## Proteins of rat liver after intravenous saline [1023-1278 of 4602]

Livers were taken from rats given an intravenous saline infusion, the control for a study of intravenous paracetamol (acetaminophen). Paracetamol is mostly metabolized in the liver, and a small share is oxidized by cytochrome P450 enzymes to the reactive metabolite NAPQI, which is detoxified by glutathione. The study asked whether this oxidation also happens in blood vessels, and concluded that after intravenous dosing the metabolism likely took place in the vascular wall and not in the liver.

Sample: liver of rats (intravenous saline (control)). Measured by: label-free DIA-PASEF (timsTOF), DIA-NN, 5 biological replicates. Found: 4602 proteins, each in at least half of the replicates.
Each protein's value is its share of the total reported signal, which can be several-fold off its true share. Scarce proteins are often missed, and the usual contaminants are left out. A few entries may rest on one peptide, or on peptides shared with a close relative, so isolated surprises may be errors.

| rank | symbol | description | share (%) |
| --- | --- | --- | --- |
| 1023 | Gjb1 | Gap junction beta-1 protein | 0.015 |
| 1024 | Poldip2 |  | 0.015 |
| 1025 | Napa | Alpha-soluble NSF attachment protein | 0.015 |
| 1026 | Galk1 |  | 0.015 |
| 1027 | Ap2m1 | AP-2 complex subunit mu | 0.015 |
| 1028 | Rnpep | Aminopeptidase B | 0.015 |
| 1029 | Chmp5 | Charged multivesicular body protein 5 | 0.015 |
| 1030 | Atp1b1 | Sodium/potassium-transporting ATPase subunit beta-1 | 0.015 |
| 1031 | Atp6v1b2 | V-type proton ATPase subunit B, brain isoform | 0.014 |
| 1032 | Cfi | Complement factor I | 0.014 |
| 1033 | Azgp1 | Zinc-alpha-2-glycoprotein | 0.014 |
| 1034 | Taco1 | Translational activator of cytochrome c oxidase 1 | 0.014 |
| 1035 | Npepps |  | 0.014 |
| 1036 | Htra2 |  | 0.014 |
| 1037 | Faah | Fatty-acid amide hydrolase 1 | 0.014 |
| 1038 | Letm1 | Mitochondrial proton/calcium exchanger protein | 0.014 |
| 1039 | Eif4g1 |  | 0.014 |
| 1040 | Lrpprc | Leucine-rich PPR motif-containing protein, mitochondrial | 0.014 |
| 1041 | Ehd1 | EH domain-containing protein 1 | 0.014 |
| 1042 | Psmd13 | 26S proteasome non-ATPase regulatory subunit 13 | 0.014 |
| 1043 | Preb | Guanine nucleotide-exchange factor SEC12 | 0.014 |
| 1044 | Cpped1 | Serine/threonine-protein phosphatase CPPED1 | 0.014 |
| 1045 | Nucb1 | Nucleobindin-1 | 0.014 |
| 1046 | Glg1 | Golgi apparatus protein 1 | 0.014 |
| 1047 | Gars1 | Glycine--tRNA ligase | 0.014 |
| 1048 | Sgta | Small glutamine-rich tetratricopeptide repeat-containing protein alpha | 0.014 |
| 1049 | Drg2 |  | 0.014 |
| 1050 | Rap1b | Ras-related protein Rap-1b | 0.014 |
| 1051 | Ptpn6 | Tyrosine-protein phosphatase non-receptor type 6 | 0.014 |
| 1052 | Cfh |  | 0.014 |
| 1053 | Gnb2 | Guanine nucleotide-binding protein G(I)/G(S)/G(T) subunit beta-2 | 0.014 |
| 1054 | Atp5mpl | ATP synthase subunit ATP5MPL, mitochondrial | 0.014 |
| 1055 | Pmpca | Mitochondrial-processing peptidase subunit alpha | 0.014 |
| 1056 | Tmed4 |  | 0.014 |
| 1057 | Hsd17b11 | Estradiol 17-beta-dehydrogenase 11 | 0.014 |
| 1058 | Dstn | Destrin | 0.014 |
| 1059 | Uqcr10 |  | 0.014 |
| 1060 | Cyp2t1 |  | 0.014 |
| 1061 | Eef1b2 | Elongation factor 1-beta | 0.014 |
| 1062 | Slc38a3 | Sodium-coupled neutral amino acid transporter 3 | 0.014 |
| 1063 | LOC100360057 |  | 0.014 |
| 1064 | Naprt | Nicotinate phosphoribosyltransferase | 0.014 |
| 1065 | Esyt1 | Extended synaptotagmin-1 | 0.014 |
| 1066 | Cyp4f1 | Cytochrome P450 4F1 | 0.014 |
| 1067 | Anxa4 | Annexin A4 | 0.014 |
| 1068 | Thop1 | Thimet oligopeptidase | 0.014 |
| 1069 | Itga1 | Integrin alpha-1 | 0.014 |
| 1070 | Colgalt1 |  | 0.014 |
| 1071 | Uqcrb |  | 0.014 |
| 1072 | Cnpy3 |  | 0.014 |
| 1073 | Stoml2 | Stomatin-like protein 2, mitochondrial | 0.014 |
| 1074 | Cluh |  | 0.014 |
| 1075 | Fads1 | Acyl-CoA (8-3)-desaturase | 0.014 |
| 1076 | Ppm1g | Protein phosphatase 1G | 0.014 |
| 1077 | Anxa5 | Annexin A5 | 0.014 |
| 1078 | Fis1 | Mitochondrial fission 1 protein | 0.014 |
| 1079 | Fkbp11 |  | 0.014 |
| 1080 | Abracl |  | 0.014 |
| 1081 | Arap1 |  | 0.014 |
| 1082 | Cse1l |  | 0.013 |
| 1083 | Hibch | 3-hydroxyisobutyryl-CoA hydrolase, mitochondrial | 0.013 |
| 1084 | Cnbp | CCHC-type zinc finger nucleic acid binding protein | 0.013 |
| 1085 | Ptprf | Receptor-type tyrosine-protein phosphatase F | 0.013 |
| 1086 | Txnl1 | Thioredoxin-like protein 1 | 0.013 |
| 1087 | Srpra |  | 0.013 |
| 1088 | Tmem86b | Lysoplasmalogenase TMEM86B | 0.013 |
| 1089 | Reep6 | Receptor expression-enhancing protein 6 | 0.013 |
| 1090 | Ahnak |  | 0.013 |
| 1091 | Nomo1 |  | 0.013 |
| 1092 | Ube4b |  | 0.013 |
| 1093 | Mmp3 | Stromelysin-1 | 0.013 |
| 1094 | Ermp1 | Endoplasmic reticulum metallopeptidase 1 | 0.013 |
| 1095 | Gas2 |  | 0.013 |
| 1096 | RGD:1309534 |  | 0.013 |
| 1097 | Serbp1 | SERPINE1 mRNA-binding protein 1 | 0.013 |
| 1098 | Hnrnph2 | Heterogeneous nuclear ribonucleoprotein H2 | 0.013 |
| 1099 | Srp54 | Signal recognition particle subunit SRP54 | 0.013 |
| 1100 | Ces2g |  | 0.013 |
| 1101 | Nedd4 | E3 ubiquitin-protein ligase NEDD4 | 0.013 |
| 1102 | Sumo4 |  | 0.013 |
| 1103 | Tagln2 | Transgelin-2 | 0.013 |
| 1104 | A1cf | APOBEC1 complementation factor | 0.013 |
| 1105 | Ctsz | Cathepsin Z | 0.013 |
| 1106 | Metap2 | Methionine aminopeptidase 2 | 0.013 |
| 1107 | Pura | Transcriptional activator protein Pur-alpha | 0.013 |
| 1108 | Actn1 | Alpha-actinin-1 | 0.013 |
| 1109 | Os9 | Protein OS-9 | 0.013 |
| 1110 | Coq3 | Ubiquinone biosynthesis O-methyltransferase, mitochondrial | 0.013 |
| 1111 | Nckap1l |  | 0.013 |
| 1112 | Trip4 |  | 0.013 |
| 1113 | Aimp1 |  | 0.013 |
| 1114 | Dtd2 |  | 0.013 |
| 1115 | Dpp4 | Dipeptidyl peptidase 4 | 0.013 |
| 1116 | Cobll1 |  | 0.013 |
| 1117 | Psma7 | Proteasome subunit alpha type-7 | 0.013 |
| 1118 | Lta4h | Leukotriene A-4 hydrolase | 0.013 |
| 1119 | Clta | Clathrin light chain A | 0.013 |
| 1120 | Gck | Hexokinase-4 | 0.013 |
| 1121 | Ddb1 | DNA damage-binding protein 1 | 0.013 |
| 1122 | Rab14 | Ras-related protein Rab-14 | 0.013 |
| 1123 | Cul4a |  | 0.013 |
| 1124 | Ppp5c | Serine/threonine-protein phosphatase 5 | 0.013 |
| 1125 | Pnpt1 |  | 0.013 |
| 1126 | Stt3b |  | 0.013 |
| 1127 | Pitrm1 |  | 0.013 |
| 1128 | Pdap1 | 28 kDa heat- and acid-stable phosphoprotein | 0.013 |
| 1129 | Psmb9 | Proteasome subunit beta type-9 | 0.013 |
| 1130 | Psmd8 |  | 0.013 |
| 1131 | Ppp1cb | Serine/threonine-protein phosphatase PP1-beta catalytic subunit | 0.013 |
| 1132 | Ilvbl |  | 0.013 |
| 1133 | Sec23b |  | 0.013 |
| 1134 | Glrx | Glutaredoxin-1 | 0.013 |
| 1135 | Timm21 | Mitochondrial import inner membrane translocase subunit Tim21 | 0.013 |
| 1136 | Khsrp | Far upstream element-binding protein 2 | 0.013 |
| 1137 | Hmgcs1 | Hydroxymethylglutaryl-CoA synthase, cytoplasmic | 0.013 |
| 1138 | Snx6 |  | 0.013 |
| 1139 | Fbl | rRNA 2'-O-methyltransferase fibrillarin | 0.013 |
| 1140 | Ggct |  | 0.012 |
| 1141 | Rpl19 | Large ribosomal subunit protein eL19 | 0.012 |
| 1142 | Fam136a | Protein FAM136A | 0.012 |
| 1143 | Fads2 | Acyl-CoA 6-desaturase | 0.012 |
| 1144 | Tomm70 | Mitochondrial import receptor subunit TOM70 | 0.012 |
| 1145 | Psmd14 |  | 0.012 |
| 1146 | Dbnl | Drebrin-like protein | 0.012 |
| 1147 | Letmd1 |  | 0.012 |
| 1148 | Bola2 |  | 0.012 |
| 1149 | Ywhab | 14-3-3 protein beta/alpha | 0.012 |
| 1150 | Apoc2 | Apolipoprotein C-II | 0.012 |
| 1151 | Memo1 | Protein MEMO1 | 0.012 |
| 1152 | Hdgf | Hepatoma-derived growth factor | 0.012 |
| 1153 | Grb2 | Growth factor receptor-bound protein 2 | 0.012 |
| 1154 | Usp5 |  | 0.012 |
| 1155 | Atp6v0d1 |  | 0.012 |
| 1156 | Gm2a |  | 0.012 |
| 1157 | Eif3d | Eukaryotic translation initiation factor 3 subunit D | 0.012 |
| 1158 | Fn1 | Fibronectin | 0.012 |
| 1159 | Mmgt1 | ER membrane protein complex subunit 5 | 0.012 |
| 1160 | Fermt2 |  | 0.012 |
| 1161 | Mad1l1 |  | 0.012 |
| 1162 | Emc2 | ER membrane protein complex subunit 2 | 0.012 |
| 1163 | Ndufs7 |  | 0.012 |
| 1164 | Atp6v1d |  | 0.012 |
| 1165 | Grn | Progranulin | 0.012 |
| 1166 | Ceacam1 | Cell adhesion molecule CEACAM1 | 0.012 |
| 1167 | Dnph1 | 5-hydroxymethyl-dUMP N-hydrolase | 0.012 |
| 1168 | Prkab1 | 5'-AMP-activated protein kinase subunit beta-1 | 0.012 |
| 1169 | Ubr1 |  | 0.012 |
| 1170 | Ccdc22 | Coiled-coil domain-containing protein 22 | 0.012 |
| 1171 | Pabpc1 | Polyadenylate-binding protein 1 | 0.012 |
| 1172 | Ola1 | Obg-like ATPase 1 | 0.012 |
| 1173 | Arl8b | ADP-ribosylation factor-like protein 8B | 0.012 |
| 1174 | Gphn | Gephyrin | 0.012 |
| 1175 | Tor1aip2 | Torsin-1A-interacting protein 2 | 0.012 |
| 1176 | Psmd12 |  | 0.012 |
| 1177 | Mesd | LRP chaperone MESD | 0.012 |
| 1178 | Nsfl1c | NSFL1 cofactor p47 | 0.012 |
| 1179 | Tjp1 | Tight junction protein ZO-1 | 0.012 |
| 1180 | Anp32a | Acidic leucine-rich nuclear phosphoprotein 32 family member A | 0.012 |
| 1181 | Rbks |  | 0.012 |
| 1182 | Psph | Phosphoserine phosphatase | 0.012 |
| 1183 | Ttr | Transthyretin | 0.012 |
| 1184 | Hmbs | Porphobilinogen deaminase | 0.012 |
| 1185 | Timm13 | Mitochondrial import inner membrane translocase subunit Tim13 | 0.012 |
| 1186 | Ndufb8 |  | 0.012 |
| 1187 | Cacybp | Calcyclin-binding protein | 0.012 |
| 1188 | Siae | Sialate O-acetylesterase | 0.012 |
| 1189 | Aspg | 60 kDa lysophospholipase | 0.012 |
| 1190 | ifitm3 | Interferon-induced transmembrane protein 3 | 0.012 |
| 1191 | Timm8b | Mitochondrial import inner membrane translocase subunit Tim8 B | 0.012 |
| 1192 | Eno1 | Alpha-enolase | 0.012 |
| 1193 | Arpc4 |  | 0.012 |
| 1194 | Hpn | Serine protease hepsin | 0.012 |
| 1195 | Syncrip | Heterogeneous nuclear ribonucleoprotein Q | 0.012 |
| 1196 | Hexb | Beta-hexosaminidase subunit beta | 0.012 |
| 1197 | Eea1 |  | 0.012 |
| 1198 | Uba3 | NEDD8-activating enzyme E1 catalytic subunit | 0.012 |
| 1199 | Nat1 | Arylamine N-acetyltransferase 1 | 0.012 |
| 1200 | Hspa2 | Heat shock-related 70 kDa protein 2 | 0.012 |
| 1201 | Npc2 |  | 0.012 |
| 1202 | Pmm2 |  | 0.012 |
| 1203 | Dctn2 | Dynactin subunit 2 | 0.012 |
| 1204 | Cars2 |  | 0.012 |
| 1205 | Sigirr | Single Ig IL-1-related receptor | 0.012 |
| 1206 | Mbl1 | Mannose-binding protein A | 0.012 |
| 1207 | Lyve1 |  | 0.012 |
| 1208 | Akr1c1 |  | 0.012 |
| 1209 | Srsf2 | Serine/arginine-rich splicing factor 2 | 0.012 |
| 1210 | Fbxo6 | F-box only protein 6 | 0.012 |
| 1211 | Afg3l2 |  | 0.011 |
| 1212 | Yars2 | Tyrosine--tRNA ligase, mitochondrial | 0.011 |
| 1213 | Nudt8 |  | 0.011 |
| 1214 | Farsb |  | 0.011 |
| 1215 | Slc22a18 |  | 0.011 |
| 1216 | Fggy |  | 0.011 |
| 1217 | Scfd2 |  | 0.011 |
| 1218 | Cops2 | COP9 signalosome complex subunit 2 | 0.011 |
| 1219 | Nhlrc2 |  | 0.011 |
| 1220 | Pcdh1 |  | 0.011 |
| 1221 | Pacsin3 |  | 0.011 |
| 1222 | Dhtkd1 | 2-oxoadipate dehydrogenase complex component E1 | 0.011 |
| 1223 | Plaa | Phospholipase A-2-activating protein | 0.011 |
| 1224 | Dhcr24 | Delta(24)-sterol reductase | 0.011 |
| 1225 | Ddx17 |  | 0.011 |
| 1226 | Tm9sf4 | Transmembrane 9 superfamily member 4 | 0.011 |
| 1227 | Tsta3 |  | 0.011 |
| 1228 | Mvd | Diphosphomevalonate decarboxylase | 0.011 |
| 1229 | Ahsa1 |  | 0.011 |
| 1230 | Vtn |  | 0.011 |
| 1231 | Abce1 |  | 0.011 |
| 1232 | Cnn3 | Calponin-3 | 0.011 |
| 1233 | Itih2 |  | 0.011 |
| 1234 | Ehd3 | EH domain-containing protein 3 | 0.011 |
| 1235 | Slc37a4 |  | 0.011 |
| 1236 | Eif3b | Eukaryotic translation initiation factor 3 subunit B | 0.011 |
| 1237 | L2hgdh |  | 0.011 |
| 1238 | Nags |  | 0.011 |
| 1239 | Glb1 |  | 0.011 |
| 1240 | Cdc37 | Hsp90 co-chaperone Cdc37 | 0.011 |
| 1241 | Hnrnpa1 | Heterogeneous nuclear ribonucleoprotein A1 | 0.011 |
| 1242 | Syap1 |  | 0.011 |
| 1243 | Abcc6 | ATP-binding cassette sub-family C member 6 | 0.011 |
| 1244 | Tmem126a | Transmembrane protein 126A | 0.011 |
| 1245 | Sfxn5 | Sideroflexin-5 | 0.011 |
| 1246 | Ufm1 | Ubiquitin-fold modifier 1 | 0.011 |
| 1247 | Chchd3 |  | 0.011 |
| 1248 | Nono | Non-POU domain-containing octamer-binding protein | 0.011 |
| 1249 | Metap1 |  | 0.011 |
| 1250 | Pepd | Xaa-Pro dipeptidase | 0.011 |
| 1251 | Rplp1 | Large ribosomal subunit protein P1 | 0.011 |
| 1252 | Ogdhl | 2-oxoglutarate dehydrogenase-like, mitochondrial | 0.011 |
| 1253 | Gcn1 |  | 0.011 |
| 1254 | Lonp2 | Lon protease homolog 2, peroxisomal | 0.011 |
| 1255 | Acsf3 |  | 0.011 |
| 1256 | Fech |  | 0.011 |
| 1257 | Mapk3 | Mitogen-activated protein kinase 3 | 0.011 |
| 1258 | Coq5 | 2-methoxy-6-polyprenyl-1,4-benzoquinol methylase, mitochondrial | 0.011 |
| 1259 | Anxa2 | Annexin A2 | 0.011 |
| 1260 | Cmas | N-acylneuraminate cytidylyltransferase | 0.011 |
| 1261 | Prcp |  | 0.011 |
| 1262 | Lancl1 | Glutathione S-transferase LANCL1 | 0.011 |
| 1263 | Cstb | Cystatin-B | 0.011 |
| 1264 | Alcam | CD166 antigen | 0.011 |
| 1265 | Rpl32 | Large ribosomal subunit protein eL32 | 0.011 |
| 1266 | Otud4 |  | 0.011 |
| 1267 | Ociad2 |  | 0.011 |
| 1268 | Impa1 | Inositol monophosphatase 1 | 0.011 |
| 1269 | Arfgap1 | ADP-ribosylation factor GTPase-activating protein 1 | 0.011 |
| 1270 | Xpnpep1 | Xaa-Pro aminopeptidase 1 | 0.011 |
| 1271 | Rprd1b |  | 0.011 |
| 1272 | Gyg1 | Glycogenin-1 | 0.011 |
| 1273 | Cyfip1 |  | 0.01 |
| 1274 | Dnajb11 | DnaJ homolog subfamily B member 11 | 0.01 |
| 1275 | Pfas |  | 0.01 |
| 1276 | Mug1 | Murinoglobulin-1 | 0.01 |
| 1277 | Psmb5 | Proteasome subunit beta type-5 | 0.01 |
| 1278 | Cdh17 | Cadherin-17 | 0.01 |